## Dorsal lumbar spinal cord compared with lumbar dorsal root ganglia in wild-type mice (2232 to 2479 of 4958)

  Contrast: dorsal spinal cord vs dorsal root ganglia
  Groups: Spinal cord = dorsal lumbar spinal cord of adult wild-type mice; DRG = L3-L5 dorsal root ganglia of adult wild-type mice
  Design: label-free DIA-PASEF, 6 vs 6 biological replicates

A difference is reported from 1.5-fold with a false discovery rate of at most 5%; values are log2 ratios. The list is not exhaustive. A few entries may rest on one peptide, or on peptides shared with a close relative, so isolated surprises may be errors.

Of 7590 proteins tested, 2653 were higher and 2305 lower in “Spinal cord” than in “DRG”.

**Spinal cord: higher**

| gene | protein | log2 fold change | q |
| --- | --- | --- | --- |
| Coro1c | Coronin-1C | +1.6 | 6e-12 |
| Pde4c | 3',5'-cyclic-AMP phosphodiesterase 4C | +1.6 | 4e-05 |
| Nptx1 | Neuronal pentraxin-1 | +1.6 | 6e-09 |
| Dtymk | Thymidylate kinase | +1.6 | 6e-11 |
| Ppm1h | Protein phosphatase 1H | +1.6 | 9e-13 |
| Rhbdd2 | Rhomboid domain-containing protein 2 | +1.6 | 5e-05 |
| Ndufs5 | NADH dehydrogenase [ubiquinone] iron-sulfur protein 5 | +1.6 | 1e-09 |
| Armt1 | Damage-control phosphatase ARMT1 | +1.6 | 6e-09 |
| Psd3 | PH and SEC7 domain-containing protein 3 | +1.6 | 3e-12 |
| Pithd1 | PITH domain-containing protein 1 | +1.6 | 9e-12 |
| Ppm1e | Protein phosphatase 1E | +1.6 | 4e-11 |
| Sema6d | Semaphorin-6D | +1.6 | 2e-09 |
| Psen1 | Presenilin-1 | +1.6 | 2e-08 |
| Sh3glb1/Sh3glb2 | Endophilin-B1 | +1.6 | 5e-10 |
| Zfyve1 | Zinc finger FYVE domain-containing protein 1 | +1.6 | 5e-11 |
| Septin8 | Septin-8 | +1.6 | 2e-09 |
| Cadps | Calcium-dependent secretion activator 1 | +1.6 | 9e-14 |
| Map1lc3a | Microtubule-associated protein 1 light chain 3 alpha | +1.6 | 2e-07 |
| Ndufs3 | NADH dehydrogenase [ubiquinone] iron-sulfur protein 3, mitochondrial | +1.6 | 5e-12 |
| Cttn | Src substrate cortactin | +1.6 | 6e-12 |
| Ckb | Creatine kinase B-type | +1.6 | 3e-10 |
| Fam210a | Protein FAM210A | +1.6 | 2e-11 |
| Uchl3 | Ubiquitin carboxyl-terminal hydrolase isozyme L3 | +1.6 | 3e-12 |
| Ncdn | Neurochondrin | +1.6 | 3e-11 |
| Ppp3r1 | Calcineurin subunit B type 1 | +1.6 | 8e-09 |
| Stxbp5l | Syntaxin-binding protein 5-like | +1.6 | 2e-12 |
| Atp5f1e | ATP synthase F(1) complex subunit epsilon, mitochondrial | +1.6 | 3e-10 |
| Rnf11 | RING finger protein 11 | +1.6 | 3e-07 |
| Shroom2 | Protein Shroom2 | +1.6 | 2e-13 |
| Rims1 | Regulating synaptic membrane exocytosis protein 1 | +1.6 | 3e-11 |
| Ndufs4 | NADH dehydrogenase [ubiquinone] iron-sulfur protein 4, mitochondrial | +1.6 | 2e-09 |
| Tmem126a | Transmembrane protein 126A | +1.6 | 1e-09 |
| Gsdme | Gasdermin-E | +1.6 | 5e-12 |
| Cnrip1 | CB1 cannabinoid receptor-interacting protein 1 | +1.6 | 2e-10 |
| Impact | Protein IMPACT | +1.6 | 1e-12 |
| Borcs5 | BLOC-1-related complex subunit 5 | +1.6 | 1e-09 |
| Homer1 | Homer protein homolog 1 | +1.6 | 3e-12 |
| Avl9 | Late secretory pathway protein AVL9 homolog | +1.6 | 1e-10 |
| Ndufb7 | NADH dehydrogenase [ubiquinone] 1 beta subcomplex subunit 7 | +1.6 | 1e-09 |
| Lancl2 | LanC-like protein 2 | +1.6 | 2e-10 |
| Tprg1l | Tumor protein p63-regulated gene 1-like protein | +1.6 | 3e-11 |
| Vps13c | Intermembrane lipid transfer protein VPS13C | +1.6 | 3e-13 |
| Igsf11 | Immunoglobulin superfamily member 11 | +1.6 | 3e-10 |
| Sema7a | Semaphorin-7A | +1.6 | 4e-12 |
| Adal |  | +1.6 | 1e-09 |
| Phactr1 | Phosphatase and actin regulator 1 | +1.6 | 1e-11 |
| Rtn1 | Reticulon-1 | +1.6 | 4e-13 |
| Slc39a6 | Zinc transporter ZIP6 | +1.6 | 3e-09 |
| Slc6a8 | Sodium- and chloride-dependent creatine transporter 1 | +1.6 | 3e-06 |
| Shc2 | SHC-transforming protein 2 | +1.6 | 2e-05 |
| Armc1 | Armadillo repeat-containing protein 1 | +1.6 | 5e-12 |
| Synj1 | Synaptojanin-1 | +1.6 | 4e-12 |
| Basp1 | Brain acid soluble protein 1 | +1.6 | 1e-05 |
| Spata5 |  | +1.6 | 2e-10 |
| Otud7b | OTU domain-containing protein 7B | +1.6 | 1e-11 |
| Pkp4 | Plakophilin-4 | +1.6 | 6e-12 |
| Dstn | Destrin | +1.6 | 3e-11 |
| Cbln2 | Cerebellin-2 | +1.6 | 4e-08 |
| Mmut | Methylmalonyl-CoA mutase, mitochondrial | +1.6 | 2e-11 |
| Sh3pxd2a | SH3 and PX domain-containing protein 2A | +1.6 | 3e-08 |
| Trim32 | E3 ubiquitin-protein ligase TRIM32 | +1.6 | 7e-12 |
| Pgm5 | Phosphoglucomutase-like protein 5 | +1.6 | 1e-08 |
| Ndufs2 | NADH dehydrogenase [ubiquinone] iron-sulfur protein 2, mitochondrial | +1.6 | 3e-11 |
| Ndufb5 | NADH dehydrogenase [ubiquinone] 1 beta subcomplex subunit 5, mitochondrial | +1.6 | 1e-08 |
| Rftn2 | Raftlin-2 | +1.6 | 8e-13 |
| Rims2 | Regulating synaptic membrane exocytosis protein 2 | +1.6 | 3e-08 |
| Ccdc136 | Coiled-coil domain-containing protein 136 | +1.6 | 3e-08 |
| Uck1 | Uridine-cytidine kinase 1 | +1.6 | 5e-12 |
| Acsf2 | Medium-chain acyl-CoA ligase ACSF2, mitochondrial | +1.6 | 1e-11 |
| Bcs1l | Mitochondrial chaperone BCS1 | +1.6 | 6e-11 |
| Slc25a22 | Mitochondrial glutamate carrier 1 | +1.6 | 2e-11 |
| Lysmd2 | LysM and putative peptidoglycan-binding domain-containing protein 2 | +1.6 | 2e-10 |
| Ndufa12 | NADH dehydrogenase [ubiquinone] 1 alpha subcomplex subunit 12 | +1.6 | 9e-11 |
| Arhgef25 | Rho guanine nucleotide exchange factor 25 | +1.6 | 7e-12 |
| Ndufb4 | NADH dehydrogenase [ubiquinone] 1 beta subcomplex subunit 4 | +1.6 | 6e-08 |
| Snap47 | Synaptosomal-associated protein 47 | +1.6 | 8e-11 |
| Ctnnd2 | Catenin delta-2 | +1.6 | 3e-13 |
| Slc5a7 | High affinity choline transporter 1 | +1.6 | 5e-06 |
| Ndufb11 | NADH dehydrogenase [ubiquinone] 1 beta subcomplex subunit 11, mitochondrial | +1.6 | 1e-07 |
| Pgk1 | Phosphoglycerate kinase 1 | +1.5 | 4e-12 |
| Mfn1 | Mitofusin-1 | +1.5 | 5e-12 |
| Shtn1 | Shootin-1 | +1.5 | 2e-10 |
| Pcyt2 | Ethanolamine-phosphate cytidylyltransferase | +1.5 | 3e-12 |
| Caskin1 | Caskin-1 | +1.5 | 3e-11 |
| Cdc42ep2 | Cdc42 effector protein 2 | +1.5 | 7e-07 |
| Pla2g7 | Platelet-activating factor acetylhydrolase | +1.5 | 3e-12 |
| Ndufb6 | NADH dehydrogenase [ubiquinone] 1 beta subcomplex subunit 6 | +1.5 | 6e-09 |
| Daam1/Daam2 | Disheveled-associated activator of morphogenesis 1 | +1.5 | 7e-07 |
| Alcam | CD166 antigen | +1.5 | 3e-10 |
| Epb41/Epb41l3 | Protein 4.1 | +1.5 | 3e-06 |
| Kcna1 | Potassium voltage-gated channel subfamily A member 1 | +1.5 | 6e-10 |
| Sucla2 | Succinate--CoA ligase [ADP-forming] subunit beta, mitochondrial | +1.5 | 7e-13 |
| Nyap1 | Neuronal tyrosine-phosphorylated phosphoinositide-3-kinase adapter 1 | +1.5 | 8e-09 |
| Nt5m | 5'(3')-deoxyribonucleotidase, mitochondrial | +1.5 | 5e-12 |
| Scamp3 | Secretory carrier-associated membrane protein 3 | +1.5 | 5e-10 |
| Ndufv2 | NADH dehydrogenase [ubiquinone] flavoprotein 2, mitochondrial | +1.5 | 6e-11 |
| Stat5b | Signal transducer and activator of transcription 5B | +1.5 | 2e-11 |
| Tmprss11c | Transmembrane protease serine 11C | +1.5 | 4e-05 |
| Gpld1 | Phosphatidylinositol-glycan-specific phospholipase D | +1.5 | 3e-09 |
| Timm8a1 | Mitochondrial import inner membrane translocase subunit Tim8 A | +1.5 | 3e-07 |
| Gnal | Guanine nucleotide-binding protein G(olf) subunit alpha | +1.5 | 4e-06 |
| Tbc1d1 | TBC1 domain family member 1 | +1.5 | 2e-07 |
| Cox4i1 | Cytochrome c oxidase subunit 4 isoform 1, mitochondrial | +1.5 | 2e-10 |
| Suclg1 | Succinate--CoA ligase [ADP/GDP-forming] subunit alpha, mitochondrial | +1.5 | 3e-11 |
| Gsta4 | Glutathione S-transferase A4 | +1.5 | 4e-10 |
| N6amt1 |  | +1.5 | 2e-09 |
| S100a1 | Protein S100-A1 | +1.5 | 3e-08 |
| Gdap1 | Ganglioside-induced differentiation-associated protein 1 | +1.5 | 2e-10 |
| Clvs2 | Clavesin-2 | +1.5 | 3e-11 |
| Urm1 | Ubiquitin-related modifier 1 | +1.5 | 2e-06 |
| Mlf2 | Myeloid leukemia factor 2 | +1.5 | 1e-10 |
| Rabggtb | Geranylgeranyl transferase type-2 subunit beta | +1.5 | 1e-11 |
| Sod2 | Superoxide dismutase [Mn], mitochondrial | +1.5 | 1e-11 |
| Mrpl23 | Large ribosomal subunit protein uL23m | +1.5 | 4e-11 |
| Dmbt1 | Scavenger receptor cysteine-rich domain-containing protein DMBT1 | +1.5 | 9e-06 |
| Pptc7 | Protein phosphatase PTC7 homolog | +1.5 | 4e-10 |
| Sestd1 | SEC14 domain and spectrin repeat-containing protein 1 | +1.5 | 6e-12 |
| Slc25a21 | Mitochondrial 2-oxodicarboxylate carrier | +1.5 | 1e-08 |
| Abhd17c | Alpha/beta hydrolase domain-containing protein 17C | +1.5 | 4e-06 |
| Ethe1 | Persulfide dioxygenase ETHE1, mitochondrial | +1.5 | 2e-11 |
| Atp2b4 | Plasma membrane calcium-transporting ATPase 4 | +1.5 | 1e-11 |
| Cptp | Ceramide-1-phosphate transfer protein | +1.5 | 6e-07 |
| Ndufa13 | NADH dehydrogenase [ubiquinone] 1 alpha subcomplex subunit 13 | +1.5 | 9e-13 |
| Eps8 | Epidermal growth factor receptor kinase substrate 8 | +1.5 | 5e-12 |

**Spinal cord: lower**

| symbol | description | log2 fold change | q |
| --- | --- | --- | --- |
| Pxmp4 | Peroxisomal membrane protein 4 | -1.5 | 4e-10 |
| Kdm1a | Lysine-specific histone demethylase 1A | -1.5 | 5e-08 |
| Sec63 | Translocation protein SEC63 homolog | -1.5 | 1e-11 |
| Adh1 | Alcohol dehydrogenase 1 | -1.5 | 4e-09 |
| Mfsd10 | Major facilitator superfamily domain-containing protein 10 | -1.5 | 2e-08 |
| Nt5e | 5'-nucleotidase | -1.5 | 9e-11 |
| Arhgef17 | Rho guanine nucleotide exchange factor 17 | -1.5 | 2e-12 |
| Comt | Catechol O-methyltransferase | -1.5 | 7e-12 |
| Ktn1 | Kinectin | -1.5 | 2e-11 |
| H1-1/H1-2/H1-3/… | Histone H1.1 | -1.5 | 7e-08 |
| Eif3h | Eukaryotic translation initiation factor 3 subunit H | -1.5 | 6e-13 |
| Utp20 | Small subunit processome component 20 homolog | -1.5 | 9e-06 |
| Nelfb | Negative elongation factor B | -1.5 | 6e-09 |
| Eif3b | Eukaryotic translation initiation factor 3 subunit B | -1.5 | 1e-12 |
| Cog5 | Conserved oligomeric Golgi complex subunit 5 | -1.5 | 2e-11 |
| Hsp90b1 | Endoplasmin | -1.5 | 4e-12 |
| Ppt2 | Lysosomal thioesterase PPT2 | -1.5 | 9e-05 |
| Mia3 | Transport and Golgi organization protein 1 homolog | -1.5 | 8e-12 |
| Vcl | Vinculin | -1.5 | 1e-12 |
| Sdf4 | 45 kDa calcium-binding protein | -1.5 | 1e-10 |
| Trrap | Transformation/transcription domain-associated protein | -1.5 | 9e-11 |
| Wdr33 | pre-mRNA 3' end processing protein WDR33 | -1.5 | 3e-06 |
| Ctif | CBP80/20-dependent translation initiation factor | -1.5 | 2e-09 |
| Lars1 | Leucine--tRNA ligase, cytoplasmic | -1.5 | 7e-12 |
| B3galt6 | Beta-1,3-galactosyltransferase 6 | -1.5 | 3e-08 |
| Sptlc1 | Serine palmitoyltransferase 1 | -1.5 | 7e-10 |
| Magt1 | Dolichyl-diphosphooligosaccharide--protein glycosyltransferase subunit MAGT1 | -1.5 | 9e-11 |
| Ncln | BOS complex subunit NCLN | -1.5 | 2e-10 |
| Mrpl44 | Large ribosomal subunit protein mL44 | -1.5 | 4e-11 |
| Srp68 | Signal recognition particle subunit SRP68 | -1.5 | 3e-12 |
| Lsm3 | U6 snRNA-associated Sm-like protein LSm3 | -1.5 | 1e-05 |
| Pex16 | Peroxisomal membrane protein PEX16 | -1.5 | 2e-09 |
| Gsn | Gelsolin | -1.5 | 2e-11 |
| Eif3c | Eukaryotic translation initiation factor 3 subunit C | -1.5 | 3e-12 |
| Epb42 | Protein 4.2 | -1.5 | 3e-08 |
| Usp20 | Ubiquitin carboxyl-terminal hydrolase 20 | -1.5 | 1e-07 |
| Crnkl1 | Crooked neck-like protein 1 | -1.5 | 2e-09 |
| Aldh18a1 | Delta-1-pyrroline-5-carboxylate synthase | -1.5 | 1e-12 |
| F11r | Junctional adhesion molecule A | -1.5 | 4e-09 |
| Ssr4 | Translocon-associated protein subunit delta | -1.5 | 3e-08 |
| Xpo5 | Exportin-5 | -1.5 | 5e-12 |
| Rbm15 | RNA-binding protein 15 | -1.4 | 1e-11 |
| Atp7a | Copper-transporting ATPase 1 | -1.4 | 1e-09 |
| Prrc2c | Protein PRRC2C | -1.4 | 3e-10 |
| Sun1 | SUN domain-containing protein 1 | -1.4 | 4e-09 |
| Decr2 | Peroxisomal 2,4-dienoyl-CoA reductase [(3E)-enoyl-CoA-producing] | -1.4 | 3e-07 |
| Rps26 | Small ribosomal subunit protein eS26 | -1.4 | 1e-10 |
| Rabac1 | Prenylated Rab acceptor protein 1 | -1.4 | 6e-06 |
| Slc9a8 | Sodium/hydrogen exchanger 8 | -1.4 | 9e-07 |
| Gpx7 | Glutathione peroxidase 7 | -1.4 | 4e-08 |
| Llph | Protein LLP homolog | -1.4 | 0.003 |
| Ca3 | Carbonic anhydrase 3 | -1.4 | 9e-09 |
| Specc1l | Cytospin-A | -1.4 | 3e-12 |
| Letmd1 | LETM1 domain-containing protein 1 | -1.4 | 1e-10 |
| Alb | Albumin | -1.4 | 2e-07 |
| Itih5 | Inter-alpha-trypsin inhibitor heavy chain H5 | -1.4 | 1e-10 |
| Rps27/Rps27l | Small ribosomal subunit protein eS27 | -1.4 | 2e-08 |
| Pex19 | Peroxisomal biogenesis factor 19 | -1.4 | 5e-08 |
| Man1b1 | Endoplasmic reticulum mannosyl-oligosaccharide 1,2-alpha-mannosidase | -1.4 | 6e-10 |
| Samhd1 | Deoxynucleoside triphosphate triphosphohydrolase SAMHD1 | -1.4 | 1e-10 |
| Jph4 | Junctophilin-4 | -1.4 | 4e-10 |
| Rhbdf1 | Inactive rhomboid protein 1 | -1.4 | 3e-09 |
| Mad1l1 | Mitotic spindle assembly checkpoint protein MAD1 | -1.4 | 7e-11 |
| Tubg1 | Tubulin gamma-1 chain | -1.4 | 1e-09 |
| Slc38a9 | Neutral amino acid transporter 9 | -1.4 | 3e-06 |
| Eif3l | Eukaryotic translation initiation factor 3 subunit L | -1.4 | 4e-11 |
| Cog7 | Conserved oligomeric Golgi complex subunit 7 | -1.4 | 2e-12 |
| Acsl5 | Long-chain-fatty-acid--CoA ligase 5 | -1.4 | 7e-11 |
| Sorl1 | Sortilin-related receptor | -1.4 | 1e-12 |
| Rassf5 | Ras association domain-containing protein 5 | -1.4 | 5e-07 |
| Sigmar1 | Sigma non-opioid intracellular receptor 1 | -1.4 | 3e-09 |
| Pbrm1 | Protein polybromo-1 | -1.4 | 2e-08 |
| Mrpl34 | Large ribosomal subunit protein bL34m | -1.4 | 7e-08 |
| Tmem38a | Trimeric intracellular cation channel type A | -1.4 | 8e-08 |
| Heatr3 | HEAT repeat-containing protein 3 | -1.4 | 1e-09 |
| Ckap4 | Cytoskeleton-associated protein 4 | -1.4 | 2e-11 |
| Ssu72 | RNA polymerase II subunit A C-terminal domain phosphatase SSU72 | -1.4 | 1e-10 |
| Tbl3 | Transducin beta-like protein 3 | -1.4 | 2e-05 |
| Copa | Coatomer subunit alpha | -1.4 | 7e-13 |
| Gigyf1 | GRB10-interacting GYF protein 1 | -1.4 | 1e-07 |
| Ttc23l | Tetratricopeptide repeat protein 23-like | -1.4 | 3e-07 |
| Ksr2 | Kinase suppressor of Ras 2 | -1.4 | 0.0007 |
| Acp2 | Lysosomal acid phosphatase | -1.4 | 7e-07 |
| Parp1 | Poly [ADP-ribose] polymerase 1 | -1.4 | 7e-11 |
| Tsr1 | Pre-rRNA-processing protein TSR1 homolog | -1.4 | 8e-08 |
| Pawr | PRKC apoptosis WT1 regulator protein | -1.4 | 5e-06 |
| Lpar1 | Lysophosphatidic acid receptor 1 | -1.4 | 7e-10 |
| Ca13 | Carbonic anhydrase 13 | -1.4 | 3e-08 |
| Dhcr24 | Delta(24)-sterol reductase | -1.4 | 3e-09 |
| Ube2q2 | Ubiquitin-conjugating enzyme E2 Q2 | -1.4 | 0.0001 |
| Eif4g1 | Eukaryotic translation initiation factor 4 gamma 1 | -1.4 | 4e-12 |
| Lima1 | LIM domain and actin-binding protein 1 | -1.4 | 2e-10 |
| Dars1 | Aspartate--tRNA ligase, cytoplasmic | -1.4 | 2e-12 |
| Trim56 | E3 ubiquitin-protein ligase TRIM56 | -1.4 | 2e-09 |
| Sqle | Squalene monooxygenase | -1.4 | 2e-08 |
| Eef1e1 | Eukaryotic translation elongation factor 1 epsilon-1 | -1.4 | 1e-08 |
| Snrpe | Small nuclear ribonucleoprotein E | -1.4 | 6e-07 |
| Coprs | Coordinator of PRMT5 and differentiation stimulator | -1.4 | 7e-05 |
| Baiap2l1 | BAR/IMD domain-containing adapter protein 2-like 1 | -1.4 | 6e-10 |
| Tgm2 | Protein-glutamine gamma-glutamyltransferase 2 | -1.4 | 2e-10 |
| Dock6 | Dedicator of cytokinesis protein 6 | -1.4 | 1e-08 |
| Stxbp6 | Syntaxin-binding protein 6 | -1.4 | 2e-08 |
| Hspb8 | Heat shock protein beta-8 | -1.4 | 1e-09 |
| Rgl1 | Ral guanine nucleotide dissociation stimulator-like 1 | -1.4 | 1e-07 |
| Rps13 | Small ribosomal subunit protein uS15 | -1.4 | 4e-07 |
| Tex10 | Testis-expressed protein 10 | -1.4 | 1e-09 |
| Phkg2 | Phosphorylase b kinase gamma catalytic chain, liver/testis isoform | -1.4 | 1e-09 |
| Csnk1d/Csnk1e | Casein kinase I isoform delta | -1.4 | 3e-09 |
| Crot | Peroxisomal carnitine O-octanoyltransferase | -1.4 | 2e-10 |
| Sec61a1 | Protein transport protein Sec61 subunit alpha isoform 1 | -1.4 | 1e-06 |
| Rps28 | Small ribosomal subunit protein eS28 | -1.4 | 3e-06 |
| Vars1 | Valine--tRNA ligase | -1.4 | 1e-12 |
| Gpc6 | Glypican-6 | -1.4 | 5e-10 |
| Eprs1 | Bifunctional glutamate/proline--tRNA ligase | -1.4 | 1e-11 |
| Stt3b | Dolichyl-diphosphooligosaccharide--protein glycosyltransferase subunit STT3B | -1.4 | 8e-10 |
| Ssr3 | Translocon-associated protein subunit gamma | -1.4 | 1e-06 |
| Spns1 | Protein spinster homolog 1 | -1.4 | 2e-06 |
| Lbh | Protein LBH | -1.4 | 0.0003 |
| Tex264 | Testis-expressed protein 264 homolog | -1.4 | 5e-11 |
| Pdia3 | Protein disulfide-isomerase A3 | -1.4 | 4e-11 |
| Gpr107 | Protein GPR107 | -1.4 | 7e-08 |
| Coro7 | Coronin-7 | -1.4 | 2e-12 |
| Msn | Moesin | -1.4 | 1e-08 |
| Cnpy2 | Protein canopy homolog 2 | -1.4 | 8e-09 |